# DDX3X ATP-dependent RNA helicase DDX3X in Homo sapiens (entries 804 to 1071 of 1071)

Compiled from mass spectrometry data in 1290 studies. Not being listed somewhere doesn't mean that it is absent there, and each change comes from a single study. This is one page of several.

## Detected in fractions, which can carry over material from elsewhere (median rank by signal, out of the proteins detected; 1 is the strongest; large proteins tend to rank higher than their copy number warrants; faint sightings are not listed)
fetal cortex cerebroids, soluble ECM fraction | #350 of 2800 (1 study)
HL-60 cells, SMA-resistant membranes | #250 of 1400 (1 study)
SH-SY5Y cells, mitochondria | #370 of 3000 (1 study)
HCT116 cells, cytoplasm | #380 of 3000 (2 studies, 270 to 480)
NCCIT cells, membranes | #410 of 3400 (1 study)
BLaER1 cells, chromatin | #490 of 4800 (1 study)
placenta, extracellular matrix | #230 of 1100 (1 study)
HL-60 cells, nucleus | #280 of 1600 (2 studies, 71 to 500)
Expi293F cells, extracellular vesicles | #380 of 2900 (1 study)
frontal cortex, sarkosyl-insoluble fraction | #330 of 2100 (1 study)
NGP cells, plasma membrane | #530 of 5500 (1 study)
RS4;11 cells, cell surface | #360 of 2400 (1 study)
HEK293T cells, lysosomes | #380 of 2700 (1 study)
MEG-01 cells, secretome | #360 of 2300 (1 study)
H1299 cells, extracellular vesicles | #190 of 640 (1 study)
T128 cells, cell surface | #400 of 2800 (1 study)
cerebral cortex, insoluble fraction | #270 of 1200 (1 study)
myoblasts, membranes | #430 of 3000 (1 study)
16HBE14o- cells, microvesicles (Homo sapiens with Mycobacteroides abscessus) | #540 of 4500 (1 study)
vascular smooth muscle cells, extracellular vesicles | #510 of 3900 (1 study)
brain microvascular endothelial cells, extracellular vesicles | #390 of 2200 (2 studies, 350 to 440)
fetal cortex cerebroids, insoluble extracellular matrix fraction | #420 of 2500 (1 study)
A549 cells, early endosomes (Homo sapiens with Influenza A virus) | #750 of 7400 (1 study)
Jurkat cells, extracellular vesicles | #570 of 4100 (2 studies, 290 to 840)
stomach, ultrafiltrate below 10 kDa | #360 of 1700 (1 study)
LNCaP cells, extracellular vesicles | #570 of 3800 (1 study)
HEK293T cells, culture medium | #370 of 1600 (1 study)
PC-3 cells, extracellular vesicles | #580 of 3600 (1 study)
kidney tubulointerstitium, extracellular matrix-enriched fraction | #380 of 1500 (1 study)
MCF-7 cells, extracellular vesicles | #470 of 2400 (2 studies, 420 to 530)
retinal pigment epithelium, mitochondria-enriched fraction | #620 of 4100 (1 study)
breast cancer bone metastatic cells, Dact1 condensates | #320 of 1100 (1 study)
MDA-MB-231 cells, mitochondria | #450 of 2100 (1 study)
U2OS cells, nucleus | #550 of 3100 (1 study)
trophectoderm stem cells, extracellular vesicles | #480 of 2300 (1 study)
PANC-1 cells, extracellular vesicles | #500 of 2500 (1 study)
pancreatic stellate cells, cell surface | #420 of 1800 (1 study)
adipocytes, mitochondria | #450 of 2000 (1 study)
HEK293T cells, extracellular vesicles | #470 of 2100 (1 study)
NCI-H358 cells in decellularized lung scaffold, extracellular matrix extract (Homo sapiens with Rattus norvegicus) | #570 of 3000 (1 study)
DOK cells, migrasomes | #510 of 2300 (1 study)
fetal cortex cerebroids, cellular CHAPS-soluble fraction | #560 of 2700 (1 study)
HEK293T cells, gel filtration complex fractions | #430 of 1500 (1 study)
SK-N-BE(2)-C cells, plasma membrane | #800 of 4900 (1 study)
skin, cellular extract | #440 of 1500 (1 study)
U2OS cells, mitochondrial membranes | #690 of 3600 (1 study)
iPSC-derived motor neurons, synaptosomes | #670 of 3300 (1 study)
A549 cells, late endosomes (Homo sapiens with Influenza A virus) | #1000 of 7200 (1 study)
cerebral cortex, synaptoneurosomes | #890 of 5400 (1 study)
bronchial epithelial cells, mucus | #770 of 4000 (1 study)
brain, sarkosyl-insoluble fraction | #620 of 2500 (1 study)
trophectoderm stem cells, nanovesicles | #570 of 2100 (1 study)
SHEP21N cells, membranes | #740 of 3200 (1 study)
MDA-MB-231 cells, extracellular vesicles | #610 of 2000 (1 study)
MCF10A cells, extracellular vesicles | #610 of 2100 (1 study)
MCF-12F cells, mitochondria | #620 of 2100 (1 study)
nasal epithelial cells, mucus | #860 of 4000 (1 study)
NB-EBC1 cells, plasma membrane | #990 of 5000 (1 study)
liver, microsomes | #910 of 3800 (1 study)
NLF cells, plasma membrane | #970 of 4300 (1 study)
brain white matter, myelin | #1000 of 4600 (1 study)
iPSC-derived astrocytes, extracellular vesicles (Homo sapiens with JC polyomavirus) | #900 of 3600 (1 study)
HBEC34-KT cells, culture medium | #1100 of 5000 (1 study)
liver, low-speed pellet | #940 of 3600 (1 study)
spinal cord, synaptoneurosomes | #1200 of 5500 (1 study)
plasma cells, cell surface | #950 of 3500 (1 study)
MDA-MB-231 cells, culture medium | #880 of 3000 (1 study)
SH-SY5Y cells, plasma membrane | #1100 of 4600 (1 study)
iPSC-derived astrocytes, extracellular vesicles | #1000 of 3600 (1 study)
SK-N-AS cells, plasma membrane | #1100 of 4400 (1 study)
neuroblastoma xenograft, plasma membrane | #1200 of 4400 (1 study)
NBL-S cells, plasma membrane | #1300 of 4800 (1 study)
angular gyrus, Sarkosyl-soluble fraction | #1200 of 4000 (1 study)
hippocampus, RIPA buffer extract | #1200 of 4200 (1 study)
IMR-5 cells, plasma membrane | #1300 of 4500 (1 study)
IMR-90 cells, soluble fraction | #2000 of 7100 (1 study)

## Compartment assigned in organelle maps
nucleus | MRC-5 cells, U2OS cells, THP-1 cells, CFBE41o- cells

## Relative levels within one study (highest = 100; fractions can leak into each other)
2102Ep cells 100, embryonic stem cells 59, foreskin fibroblasts 49
SK-BR-3 cells membranes 100, PNT2 cells membranes 100, Caco-2 cells membranes 31
A2780 cells 100, SK-OV-3 cells 99, JHOC-5 cells 97, ES-2 cells 96, down to KURAMOCHI cells 44
fractions of neural stem cells: nucleus 100, whole 52, cytosol 34
fractions of HEK293T cells: microsomes 100, whole 50, SEC61b-positive ER membrane vesicles 25
fractions of MDA-MB-231 cells: small extracellular vesicles 100, blebbisomes 54, motile vesicles 41, large extracellular vesicles 27

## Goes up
NS1 G184R vs NS1 G184 virus (dsRNA-binding mutant, F103/M106 background) — human A549 cells — 1.6× (n=6)
EBV infection (2 days) vs uninfected — primary B cells isolated from human peripheral blood and cultured — 1.8× (n=3)
EBV infection (4 days) vs uninfected — primary B cells isolated from human peripheral blood and cultured — 1.8× (n=3)
EBV infection (7 days) vs uninfected — primary B cells isolated from human peripheral blood and cultured — 1.6× (n=3)
EBV infection (14 days) vs uninfected — primary B cells isolated from human peripheral blood and cultured — 1.4× (n=3)
EBV infection (28 days) vs uninfected — primary B cells isolated from human peripheral blood and cultured — 1.4× (n=3)
bone marrow (immature) reticulocytes vs circulating reticulocytes — human bone marrow reticulocytes vs human circulating reticulocytes isolated from peripheral blood — 2.3× (n=4)
triple-negative breast tumor vs matched adjacent non-tumor tissue — surgically resected breast tissue from patients with triple-negative breast cancer — 1.7× (n=9)
12 h after BCR stimulation vs before stimulation — primary chronic lymphocytic leukemia B cells from peripheral blood of patients, cultured ex vivo — 1.6× (n=6)
48 h after BCR stimulation vs before stimulation — primary chronic lymphocytic leukemia B cells from peripheral blood of patients, cultured ex vivo — 1.6× (n=6)
96 h after BCR stimulation vs before stimulation — primary chronic lymphocytic leukemia B cells from peripheral blood of patients, cultured ex vivo — 1.7× (n=6)
colon tumour vs non-tumour mucosa — extracellular vesicles isolated from the interstitium of human colon tissue — 2× (n=10)
chronic BRAF-inhibitor resistant vs parental, both DMSO-treated — human K029A melanoma cells — 1.3× (n=3)
MYLIP knockdown vs non-targeting control — lysosomes isolated by Lyso-IP from human K562 CRISPRi cells (total lysosomal extract) — 1.4× (n=3)
polyomavirus BK nephropathy vs stable graft function control — formalin-fixed paraffin-embedded kidney transplant biopsies from patients — 3.6× (n=5, technical repeats)
hepatocellular carcinoma tumor vs adjacent non-tumor tissue — liver tissue from patients with hepatocellular carcinoma — 1.9× (n=124)
fibrotic uninvolved airways vs non-fibrotic control airways — airway cells laser-microdissected from human lung tissue sections — 1.8× (n=6)
fibrotic honeycomb airways vs non-fibrotic control airways — airway cells laser-microdissected from human lung tissue sections — 1.7× (n=6)
salivary duct carcinoma vs non-tumoral tissue — FFPE salivary gland tissue from patients — 3.5× (n=3)
Sertoli cell only syndrome vs obstructive azoospermia with normal spermatogenesis — formalin-fixed paraffin-embedded testis biopsies from men with azoospermia — 2.1× (n=9)
U266 EVs vs MM.1s EVs — extracellular vesicles from human U266 multiple myeloma cells vs extracellular vesicles from human MM.1s multiple myeloma cells — 2.1× (n=3)

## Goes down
22Rv1 prostate cancer cells vs benign RWPE-1 cells, both in MEM — human 22Rv1 prostate cancer cells vs human RWPE-1 benign prostate epithelial cells — 1.7× (n=3)
c9+FTLD-TDP vs healthy control — brain tissue from human donors — 3.5× (n=10)
prototypic OROV BeAn infection vs mock — brain organoids derived from human induced pluripotent stem cells — 2.4× (n=3)
novel reassortant OROV infection vs mock — brain organoids derived from human induced pluripotent stem cells — 2.4× (n=3)
TWS119 (7 µmol/L) vs DMSO — chronically stimulated human primary CD8+ T cells expanded in culture — 2.8× (n=3)
day 25 vs day 0 of differentiation — human cerebral organoids derived from stem cells — 1.5× (n=4)
day 43 vs day 0 of differentiation — human cerebral organoids derived from stem cells — 1.6× (n=4)
day 70 vs day 0 of differentiation — human cerebral organoids derived from stem cells — 1.7× (n=4)
day 120 vs day 0 of differentiation — human cerebral organoids derived from stem cells — 1.8× (n=4)
cortical organoids (IDMA medium) vs undifferentiated iPSCs — 10-week cortical organoids differentiated from human induced pluripotent stem cells vs human induced pluripotent stem cells (UCLiOO017-A-1 line) — 1.7× (n=3)
cortical organoids (BrainPhys medium) vs undifferentiated iPSCs — 10-week cortical organoids differentiated from human induced pluripotent stem cells vs human induced pluripotent stem cells (UCLiOO017-A-1 line) — 2.4× (n=3)
Torin vs DMSO — cultured human cells (FamC set) — 1.3× (n=4)
conversion into adipocyte-like cells vs non-converted fibroblasts — normal human dermal fibroblasts cultured in vitro — 1.5× (n=6)
90 days of differentiation vs undifferentiated stem cells — human neocortex-derived neuroepithelial stem cell cultures — 1.7× (n=3)
120 days of differentiation vs undifferentiated stem cells — human neocortex-derived neuroepithelial stem cell cultures — 2× (n=2)
chronic heat stress 39 °C for 4 days vs 37 °C, Hsp90α knockout — human HEK293T cells — 1.5× (n=3)
cysteine-free medium vs complete medium (24 h) — human HEK293T cells — 1.7× (n=4)
MARCHF6 knockout vs non-targeting control — human HEK293T cells — 1.5× (n=3)
14 days on 2D polystyrene vs day 0 — CD34-positive hematopoietic stem cells from mobilized peripheral blood of healthy donors, expanded in vitro — 1.9× (n=4)
14 days on 3D PDMS scaffolds vs day 0 — CD34-positive hematopoietic stem cells from mobilized peripheral blood of healthy donors, expanded in vitro — 1.8× (n=4)
day 12 of HC3X differentiation vs day 0 undifferentiated — human induced pluripotent stem cells undergoing hepatogenic differentiation — 2.2× (n=4)
day 20 of HC3X differentiation vs day 0 undifferentiated — human induced pluripotent stem cells undergoing hepatogenic differentiation — 2.4× (n=4)
ionizing radiation-induced senescence vs proliferating cells — human hTERT RPE-1 retinal pigment epithelial cells — 1.5× (n=4)
day 7 vs day 0 of differentiation — human imBMEP-A immortalized bone marrow erythroid progenitor cells — 2.4× (n=8)
differentiation time point 10 vs time point 1 — human iPSC-derived NGN2-induced glutamatergic neurons — 2.2× (n=2)
day 1 vs day 0 of neuronal differentiation — H9 human embryonic stem cells differentiating into induced neurons by NGN2 induction — 1.5× (n=2)
day 2 vs day 0 of neuronal differentiation — H9 human embryonic stem cells differentiating into induced neurons by NGN2 induction — 1.7× (n=2)
day 4 vs day 0 of neuronal differentiation — H9 human embryonic stem cells differentiating into induced neurons by NGN2 induction — 1.9× (n=2)
day 6 vs day 0 of neuronal differentiation — H9 human embryonic stem cells differentiating into induced neurons by NGN2 induction — 1.8× (n=2); this study has 3 more such comparisons
9 days of differentiation vs undifferentiated iPSCs — human iPSC-derived NGN2-induced glial-free excitatory neurons (igNeurons) differentiated from iPSCs — 2.6× (n=3)
day 40 neurons vs undifferentiated iPSCs — human iPSC-derived NGN2-induced glial-free excitatory neurons (igNeurons) differentiated from iPSCs — 4.5× (n=3)
day 7 of neuronal induction vs undifferentiated iPSCs — human iPSC-derived cells carrying doxycycline-inducible NGN2, cultured feeder-free — 1.7× (n=3)
day 14 of neuronal induction vs undifferentiated iPSCs — human iPSC-derived cells carrying doxycycline-inducible NGN2, cultured feeder-free — 1.9× (n=3)
day 60 vs day 5 of maturation, wild type — human iPSC-derived cardiomyocytes — 2.3× (n=3)
day 17 of differentiation vs day 0 — human induced pluripotent stem cells differentiated into keratinocytes in culture — 1.6× (n=5)
day 7 of neuronal differentiation vs undifferentiated iPSCs — human KOLF2.1J iPSCs differentiated into neurons in culture — 1.5× (n=5)
day 10 of neuronal differentiation vs undifferentiated iPSCs — human KOLF2.1J iPSCs differentiated into neurons in culture — 1.8× (n=5)
day 14 of neuronal differentiation vs undifferentiated iPSCs — human KOLF2.1J iPSCs differentiated into neurons in culture — 2.1× (n=5)
day 21 of neuronal differentiation vs undifferentiated iPSCs — human KOLF2.1J iPSCs differentiated into neurons in culture — 2× (n=5)
day 28 of neuronal differentiation vs undifferentiated iPSCs — human KOLF2.1J iPSCs differentiated into neurons in culture — 2.2× (n=5)
day 17 of differentiation vs day 0 iPSCs — human Ff-I01 iPSCs differentiated into hepatocyte-like cells in 2D culture — 1.4× (n=2)
day 21 of differentiation vs day 0 iPSCs — human Ff-I01 iPSCs differentiated into hepatocyte-like cells in 2D culture — 1.3× (n=3)
PMA vs untreated, in SNORD127-inactivated cells — human K562 cells with SNORD127 gene inactivated — 1.6× (n=3)
heat shock (2 h recovery) vs mock shock — NP-40-soluble proteins of human K562 cells — 1.3× (n=3)
heat shock (3 h recovery) vs mock shock — NP-40-soluble proteins of human K562 cells — 1.3× (n=3)
ATP6V1E1 knockdown vs non-targeting control — lysosomes isolated by Lyso-IP from human K562 CRISPRi cells (total lysosomal extract) — 1.3× (n=3)
differentiation day 4 (96 h) vs proliferating myoblasts (day -1) — immortalized human KM155C25 skeletal muscle satellite cells — 1.3× (n=3)
lymphocyte-rich hepatocellular carcinoma vs adjacent normal tissue — formalin-fixed paraffin-embedded liver tissue from patients with hepatocellular carcinoma — 1.6× (n=13)
LNCaP prostate cancer cells vs benign RWPE-1 cells, both in MEM — human LNCaP prostate cancer cells vs human RWPE-1 benign prostate epithelial cells — 1.6× (n=3)
day 15 of differentiation vs day 0, wild type — human LUHMES cells differentiated towards neurons in culture — 1.9× (n=3)
palbociclib (7 days) vs DMSO, in serum-containing medium — human MDA-MB-231 breast cancer cells — 1.7× (n=2)
palbociclib (7 days) vs DMSO, serum-free medium for the last 24 h — human MDA-MB-231 breast cancer cells — 1.4× (n=3)
100 nM crenolanib vs DMSO control — extracellular vesicles secreted by human MOLM-14 acute myeloid leukemia cells — 2× (n=3)
10 nM crenolanib plus 50 nM HPI-1 vs DMSO control — extracellular vesicles secreted by human MOLM-14 acute myeloid leukemia cells — 1.9× (n=3)
interferon gamma (M1 polarisation) vs M-CSF-only control — surface proteins of human monocyte-derived macrophages differentiated in culture from CD14+ blood monocytes — 1.6× (n=2)
ALKAL2 with lorlatinib vs ALKAL2 alone, 24 h — human NB1 neuroblastoma cells — 1.3× (n=2)
3D neurosphere culture vs 2D monolayer culture — iPSC-derived neural stem cells from human donors — 1.3× (n=5)
500 nM brequinar (7 days) vs DMSO — human PaTu-8902 pancreatic cancer cells — 1.5× (n=3)
5 uM brequinar (7 days) vs DMSO — human PaTu-8902 pancreatic cancer cells — 1.6× (n=3)
5 uM brequinar (24 h) vs DMSO — human PaTu-8988T pancreatic cancer cells — 1.4× (n=3)
erythrocytes vs circulating reticulocytes — human erythrocytes isolated from peripheral blood vs human circulating reticulocytes isolated from peripheral blood — 20× (n=4)
day 3 vs day 0 of neuronal induction, 2D culture — human ReNcell neural stem cells differentiated into neurons — 1.5× (n=2)
day 8 vs day 0 of neuronal induction, 2D culture — human ReNcell neural stem cells differentiated into neurons — 1.7× (n=2)
day 18 vs day 0 of neuronal induction, 2D culture — human ReNcell neural stem cells differentiated into neurons — 1.5× (n=2)
retinoic acid then retinoic acid plus TPA in 10% FBS for 6 days vs undifferentiated — human SH-SY5Y neuroblastoma cells — 1.5× (n=3)
differentiation for 10 days vs undifferentiated, wild type — human SH-SY5Y neuroblastoma cells — 1.6× (n=3)
oxaliplatin vs untreated, both with OGT knockdown — human SW620 colorectal cancer cells — 1.7× (n=3)
aging vs control — human WI-38 fibroblast cells — 1.4×

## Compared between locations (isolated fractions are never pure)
embryonal carcinoma cells vs foreskin fibroblasts — Homo sapiens — 2.2× higher (n=3)
density fraction 4 (endo-lysosomal-enriched EVs) vs fraction 1 (plasma membrane-enriched EVs) — extracellular vesicles isolated by density gradient from postmortem brain tissue of individuals with Alzheimer's disease — 2.7× higher (n=8)
membrane/organelle fraction vs cytosol, resting cells — Homo sapiens CD4+ T cells — 2.1× lower (n=3)
exomeres vs extracellular vesicle pellet, 2D culture — conditioned medium of human DiFi colorectal cancer cells — 3.2× lower (n=3)
supermeres vs extracellular vesicle pellet, 2D culture — conditioned medium of human DiFi colorectal cancer cells — 5.3× lower (n=3)
exomeres vs extracellular vesicle pellet, 3D culture — conditioned medium of human DiFi colorectal cancer cells — 7.7× lower (n=3)
supermeres vs extracellular vesicle pellet, 3D culture — conditioned medium of human DiFi colorectal cancer cells — quantified only in EV pellet 3D (n=3)
foreskin fibroblasts vs HS980 embryonic stem cells — Homo sapiens — 1.4× lower (n=3)
nuclear fraction vs cytoplasmic fraction — Homo sapiens HEK293F cells — 1.9× higher (n=4)
microsomes vs cell lysate — human HEK293T cells expressing cleavable epitope-tagged SEC61b — 1.9× higher (n=3)
low-density vs normal-density neutrophils, both from G-CSF-treated donors — Homo sapiens — 1.6× higher (n=6)
MCF-7 vs HEK293 cells — Homo sapiens — 1.7× lower (n=3)
MoVes vs small EVs — extracellular vesicles from human MDA-MB-231 breast cancer cells — 2.4× lower (n=3)
monocytes vs CD8+ T cells — Homo sapiens — 1.6× higher (n=4)
nucleus vs whole cell input — human neural stem cells — 1.9× higher (n=4)
nucleus vs cytosol — human neural stem cells — 2.9× higher (n=4)
PC3 vs 22RV1 cells, both vehicle controls in full medium — Homo sapiens — 1.8× higher (n=2)
small extracellular vesicles vs cell lysate — human SW480 colorectal cancer cells — 3.1× lower (n=3)
large extracellular vesicles vs cell lysate — human SW480 colorectal cancer cells — 2.5× lower (n=3)
small membrane-bound remnants vs cell lysate — human SW480 colorectal cancer cells — 1.5× lower (n=3)
small extracellular vesicles vs cell lysate — human SW620 colorectal cancer cells — 2.3× lower (n=3)
large extracellular vesicles vs cell lysate — human SW620 colorectal cancer cells — 1.8× lower (n=3)
extruded nanovesicles vs whole cell lysate — Homo sapiens trophectoderm stem cells — 2.2× lower (n=5)

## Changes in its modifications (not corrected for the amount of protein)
K130 acetylation (O00571): KANSL2 knockout vs wild type — human JJN3 multiple myeloma cells — 1.4× lower (n=4)
K491 acetylation (O00571): MS-275 (3 µM, 24 h) vs untreated — human HAP1 cells — 1.4× higher (n=3)
K50 GlyGly(K) remnant of ubiquitin and ISG15 conjugation (O00571): ISG15 knockdown vs control — lipid droplets isolated from oleic acid-treated, Mycobacterium tuberculosis-infected human THP-1 macrophages — quantified only in Control (n=3)
K55 acetylation (O00571): HDAC3 knockout with catalytically inactive HDAC3 vs wild type — human HAP1 cells — 1.3× lower (n=3)
S102 phosphorylation (O00571): 30 min anti-IgM stimulation vs unstimulated, both with DMSO solvent — human BL-2 Burkitt lymphoma cells — 1.5× higher (n=2)
S102 phosphorylation (O00571): 10% serum (10 min) vs untreated — human cardiac myocytes (HCM) in culture — 1.7× lower (n=4)
S102 phosphorylation (O00571): 10% serum (10 min) vs untreated — human ML-1 cells — 1.9× lower (n=4)
S102 phosphorylation (O00571): USP7 inhibitor (4 h) vs untreated — human retinal pigment epithelial cells — 1.7× higher (n=2)
S102 phosphorylation (O00571): okadaic acid vs untreated — human retinal pigment epithelial cells — 2.3× higher (n=3)
S102 phosphorylation (O00571): DYRK1A(WT)-SFB overexpression vs parental — human RPE-1 retinal pigment epithelial cells — 1.4× lower (n=4)
S131 phosphorylation (O00571): brigatinib (2.5 µM, 24 h) vs untreated — human OVCAR-8 ovarian cancer cells — 1.5× higher (n=3)
S152 phosphorylation (O00571): 30 min anti-IgM stimulation vs unstimulated, both with DMSO solvent — human BL-2 Burkitt lymphoma cells — 1.7× higher (n=2)
S2 phosphorylation (O00571): okadaic acid vs untreated — human retinal pigment epithelial cells — 3.8× higher (n=3)
S57 phosphorylation (O00571): vvDD-IL2 vaccinia virus infection vs mock — human PANC-1 pancreatic carcinoma cells — 2.2× higher (n=4)
S590 phosphorylation (O00571): 30 min anti-IgM stimulation vs unstimulated, both with DMSO solvent — human BL-2 Burkitt lymphoma cells — 1.8× higher (n=2)
S594 phosphorylation (O00571): 30 min anti-IgM stimulation vs unstimulated, both with DMSO solvent — human BL-2 Burkitt lymphoma cells — 1.6× higher (n=2)
S594 phosphorylation (O00571): MRTX1257 (24 h) vs DMSO — human MIA PaCa-2 pancreatic cancer cells — 1.9× lower (n=4)
S594 phosphorylation (O00571): cisplatin for 24 h vs untreated, V5-CT45 cells — human OVCAR5 ovarian cancer cells — 1.9× lower (n=4)
S594 phosphorylation (O00571): DYRK1A(WT)-SFB overexpression vs parental — human RPE-1 retinal pigment epithelial cells — 1.8× lower (n=4)
S594 phosphorylation (O00571): kinase-dead DYRK1A(K188R)-SFB vs wild-type DYRK1A-SFB overexpression — human RPE-1 retinal pigment epithelial cells — 2.2× higher (n=4)
S594 phosphorylation (O00571): 2 µM rosiglitazone vs solvent control — differentiated human SGBS adipocytes at day 12 — 2.8× higher (n=4)
S594 phosphorylation (O00571): 4 days vs 0 min of differentiation — human pluripotent stem cells differentiating into cerebral organoids — 1.6× lower (n=4)
S594 phosphorylation (O00571): 8 days vs 0 min of differentiation — human pluripotent stem cells differentiating into cerebral organoids — 1.6× lower (n=4)
S594 phosphorylation (O00571): LB-100 (4 µM, 12 h) vs untreated — human SW-480 colorectal adenocarcinoma cells — 4.2× higher (n=4)
S594 phosphorylation (O00571): MRTX1257 (72 h) vs DMSO — human SW837 colorectal cancer cells — 1.7× lower (n=4)
S605 phosphorylation (O00571): 10% serum (10 min) vs untreated — human BT-474 cells — 1.8× lower (n=4)
S605 phosphorylation (O00571): okadaic acid vs untreated — human retinal pigment epithelial cells — 3.4× higher (n=3)
S606 phosphorylation (O00571): CRP-XL (10 µg/ml, 5 min) vs resting — washed blood platelets from healthy adult volunteers — 1.7× higher (n=5)
S606 phosphorylation (O00571): 10% serum (10 min) vs untreated — human BT-474 cells — 4.2× lower (n=4)
S606 phosphorylation (O00571): 10% serum (10 min) vs untreated — human cardiac myocytes (HCM) in culture — 1.8× lower (n=4)
S606 phosphorylation (O00571): 10% serum (10 min) vs untreated — human DLD-1 cells — 3.6× lower (n=4)
S606 phosphorylation (O00571): 10% serum (10 min) vs untreated — human HepG2 cells — 2.1× lower (n=4)
S606 phosphorylation (O00571): 10% serum (10 min) vs untreated — human ML-1 cells — 1.9× lower (n=4)
S606 phosphorylation (O00571): USP7 inhibitor (2 h) vs untreated — human retinal pigment epithelial cells — 1.5× higher (n=3)
S606 phosphorylation (O00571): USP7 inhibitor (4 h) vs untreated — human retinal pigment epithelial cells — 2.5× higher (n=2)
S606 phosphorylation (O00571): okadaic acid vs untreated — human retinal pigment epithelial cells — 3.2× higher (n=3)
S606 phosphorylation (O00571): DYRK1B-SFB overexpression (doxycycline, 36 h) vs DYRK1B control line — human RPE1 epithelial cells — 1.3× higher (n=2)
S609 phosphorylation (O00571): DYRK1B-SFB overexpression (doxycycline, 36 h) vs DYRK1B control line — human RPE1 epithelial cells — 1.4× higher (n=2)
S61 phosphorylation (O00571): 30 min anti-IgM stimulation vs unstimulated, both with DMSO solvent — human BL-2 Burkitt lymphoma cells — 3.9× lower (n=2)
S612 phosphorylation (O00571): SARS-CoV-2 infection (24 h) vs mock — human A549-ACE2 cells — 1.6× higher (n=3)
S612 phosphorylation (O00571): 30 min anti-IgM stimulation vs unstimulated, both with DMSO solvent — human BL-2 Burkitt lymphoma cells — 2× higher (n=2)
S612 phosphorylation (O00571): 10% serum (10 min) vs untreated — human BT-474 cells — 2.1× lower (n=4)
S612 phosphorylation (O00571): 10% serum (10 min) vs untreated — human DLD-1 cells — 9.9× lower (n=4)
S612 phosphorylation (O00571): okadaic acid vs untreated — human retinal pigment epithelial cells — 1.6× higher (n=3)
S62 phosphorylation (O00571): 30 min anti-IgM stimulation vs unstimulated, both with DMSO solvent — human BL-2 Burkitt lymphoma cells — 1.4× higher (n=2)
S71 phosphorylation (O00571): cisplatin for 24 h vs untreated, V5 control cells — human OVCAR5 ovarian cancer cells — 1.9× lower (n=4)
S71 phosphorylation (O00571): cisplatin for 24 h vs untreated, V5-CT45 cells — human OVCAR5 ovarian cancer cells — 1.9× lower (n=4)
S74 phosphorylation (O00571): cisplatin for 24 h vs untreated, V5-CT45 cells — human OVCAR5 ovarian cancer cells — 2× lower (n=4)
S82 phosphorylation (O00571): 30 min anti-IgM stimulation vs unstimulated, both with DMSO solvent — human BL-2 Burkitt lymphoma cells — 1.9× higher (n=2)
S82 phosphorylation (O00571): 10% serum (10 min) vs untreated — human BT-474 cells — 2.6× lower (n=4)
S82 phosphorylation (O00571): activation for 6 h vs unstimulated — human Jurkat T cells — 2.5× lower (n=3)
S82 phosphorylation (O00571): activation for 18 h vs unstimulated — human Jurkat T cells — 2.5× lower (n=3)
S82 phosphorylation (O00571): USP7 inhibitor (4 h) vs untreated — human retinal pigment epithelial cells — 3.1× higher (n=2)
S83 phosphorylation (O00571): 30 min anti-IgM stimulation vs unstimulated, both with DMSO solvent — human BL-2 Burkitt lymphoma cells — 1.3× higher (n=2)
S83 phosphorylation (O00571): okadaic acid vs untreated — human retinal pigment epithelial cells — 2.7× higher (n=3)
S83 phosphorylation (O00571): DYRK1B-SFB overexpression (doxycycline, 36 h) vs DYRK1B control line — human RPE1 epithelial cells — 2.2× higher (n=2)
S83 phosphorylation (O00571): LB-100 (4 µM, 12 h) vs untreated — human SW-480 colorectal adenocarcinoma cells — 3.4× higher (n=4)
S90 phosphorylation (O00571): hypoxia and glucose deprivation vs normoxia and glucose-replete — human 5637 bladder cancer cells — quantified only in 5637 normoxia (n=3)
S90 phosphorylation (O00571): 30 min anti-IgM stimulation vs unstimulated, both with DMSO solvent — human BL-2 Burkitt lymphoma cells — 2.1× higher (n=2)
S90 phosphorylation (O00571): 10% serum (10 min) vs untreated — human BT-474 cells — 2.2× lower (n=4)
S90 phosphorylation (O00571): 10% serum (10 min) vs untreated — human HaCaT cells — 2.3× lower (n=4)
S90 phosphorylation (O00571): advanced heart failure vs non-failing control — left ventricle myocardium of adult humans — 1.8× lower (n=8)
S90 phosphorylation (O00571): doxycycline-induced KRAS G12D vs vehicle — human iPSC-derived alveolar epithelial type 2 cells carrying doxycycline-inducible KRAS G12D — 1.4× lower (n=4)
S90 phosphorylation (O00571): activation for 15 min vs unstimulated — human Jurkat T cells — 1.9× higher (n=3)
S90 phosphorylation (O00571): activation for 6 h vs unstimulated — human Jurkat T cells — 2.8× higher (n=3)
S90 phosphorylation (O00571): USP7 inhibitor (4 h) vs untreated — human retinal pigment epithelial cells — 1.4× higher (n=2)
S90 phosphorylation (O00571): okadaic acid vs untreated — human retinal pigment epithelial cells — 2.7× higher (n=3)
S90 phosphorylation (O00571): LB-100 (4 µM, 12 h) vs untreated — human SW-480 colorectal adenocarcinoma cells — 1.7× higher (n=4)
S92 phosphorylation (O00571): 30 min anti-IgM stimulation vs unstimulated, both with DMSO solvent — human BL-2 Burkitt lymphoma cells — 1.7× higher (n=2)
S92 phosphorylation (O00571): DYRK1B-SFB overexpression (doxycycline, 36 h) vs DYRK1B control line — human RPE1 epithelial cells — 1.6× lower (n=2)
Y104 phosphorylation (O00571): 30 min anti-IgM stimulation vs unstimulated, both with DMSO solvent — human BL-2 Burkitt lymphoma cells — 3.1× higher (n=2)
Y104 phosphorylation (O00571): imatinib vs untreated in K562 — human K562 chronic myeloid leukemia cells and their imatinib-resistant derivative ImR — 2.4× lower (n=4)
Y104 tyrosine phosphorylation (O00571): 3-IB-PP1 (120 min) vs DMSO — human TMD8 B-cell lymphoma cells expressing analog-sensitive CSK-T266G — 1.7× lower (n=2)